Title: TCERG1 (Transcription elongation regulator 1) in Bos taurus [A0A3Q1LFP0]

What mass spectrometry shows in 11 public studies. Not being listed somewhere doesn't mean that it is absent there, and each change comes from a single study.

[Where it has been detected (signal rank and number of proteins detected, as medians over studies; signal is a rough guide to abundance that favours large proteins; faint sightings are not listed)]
* MDBK cells | no. 560 of 3100 (1 study)
* MDBK cells (Bos taurus with Caprine alphaherpesvirus 1) | no. 590 of 3100 (1 study)
* testis | no. 1300 of 4400 (1 study)
* granulosa cells | no. 1400 of 4100 (1 study)
* anterior pituitary | no. 1600 of 3800 (1 study)
* blastocyst | no. 1300 of 2200 (2 studies, 1300 to 1400)
* peripheral blood lymphocytes | no. 1300 of 1900 (1 study)
* arcuate nucleus | no. 2000 of 4300 (1 study)
* rumen epithelium | no. 2000 of 3000 (1 study)
* myoblasts | no. 2700 of 4800 (1 study)

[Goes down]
* conventional differentiation medium vs undifferentiated myoblasts in myoblast medium, in primary bovine myoblast lines derived from skeletal muscle and expanded in culture: 1.4x (n=2)

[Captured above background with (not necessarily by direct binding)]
* anti-alpha4s pull-down vs OX8 control antibody pull-down, in immunoprecipitates from bovine testis: 4.1x (n=4)